== GAMT Guanidinoacetate N-methyltransferase, Sus scrofa ==

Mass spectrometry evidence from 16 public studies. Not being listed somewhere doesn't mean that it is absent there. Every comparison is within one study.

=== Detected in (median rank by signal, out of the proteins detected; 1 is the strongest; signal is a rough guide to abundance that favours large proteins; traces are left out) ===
* liver — no. 200 of 3700 (2 studies, 150 to 250)
* pancreas — no. 310 of 6500 (2 studies, 260 to 360)
* skeletal muscle — no. 380 of 1900 (2 studies, 320 to 440)
* stomach pylorus — no. 480 of 3000 (1 study)
* duodenum — no. 710 of 3500 (1 study)
* fermented sausage (Sus scrofa with Lactococcus lactis) — no. 560 of 1900 (1 study)
* heart — no. 950 of 2400 (1 study)
* distal colon — no. 1100 of 3200 (1 study)
* kidney — no. 1600 of 3300 (1 study)
* jejunum — no. 1700 of 3500 (1 study)
* lung — no. 2300 of 4600 (1 study)
* pancreatic ductal organoids — no. 3100 of 8300 (1 study)
* longissimus dorsi muscle — no. 2400 of 5100 (1 study)
* lung — no. 2800 of 6100 (1 study)
* caudate nucleus — no. 3100 of 5100 (1 study)

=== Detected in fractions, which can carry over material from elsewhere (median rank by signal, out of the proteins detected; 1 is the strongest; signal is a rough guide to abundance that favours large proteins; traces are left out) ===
* liver, cytosol — no. 360 of 1300 (1 study)

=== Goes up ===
* longissimus dorsi muscle of large-body Lijiang pigs | 6 months vs 0 months old, large-body Lijiang pigs | 8.9-fold (n=3)
* longissimus dorsi muscle of small-body Lijiang pigs | 6 months vs 0 months old, small-body Lijiang pigs | 3.4-fold (n=3)

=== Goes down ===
* skeletal muscle (tibialis cranialis) of 3.5-month-old pigs | Duchenne muscular dystrophy model (DMD exon 52 deletion) vs wild type | 2.9-fold (n=3)